# PECR Peroxisomal trans-2-enoyl-CoA reductase in Sus scrofa

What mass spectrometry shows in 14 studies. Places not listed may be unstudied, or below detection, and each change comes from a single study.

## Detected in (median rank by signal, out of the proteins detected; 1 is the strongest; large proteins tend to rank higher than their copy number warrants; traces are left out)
kidney — rank 270 of 3300 (1 study)
glomerulus — rank 180 of 1400 (1 study)
liver — rank 350 of 3700 (2 studies, 290 to 410)
ileum — rank 1200 of 3300 (1 study)
granulosa cells — rank 1300 of 3700 (2 studies, 760 to 1900)
duodenum — rank 1400 of 3500 (1 study)
jejunum — rank 1600 of 3500 (1 study)
pancreas — rank 2500 of 6000 (1 study)
lung — rank 1800 of 2800 (2 studies, 510 to 3000)
stomach pylorus — rank 1900 of 3000 (1 study)
pituitary gland — rank 3000 of 6400 (1 study)
right atrium — rank 3200 of 5200 (1 study)
left atrium — rank 3300 of 5200 (1 study)
left ventricle — rank 3400 of 5000 (1 study)
right ventricle — rank 3500 of 5000 (1 study)
pancreatic ductal organoids — rank 4600 of 8300 (1 study)

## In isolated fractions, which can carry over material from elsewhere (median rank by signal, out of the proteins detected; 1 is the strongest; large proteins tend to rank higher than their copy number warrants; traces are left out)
liver, microsomes — rank 290 of 1600 (1 study)

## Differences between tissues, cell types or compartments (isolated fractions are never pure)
jejunum vs proximal colon — gastrointestinal mucus of adult pig — 1.4x higher (n=3)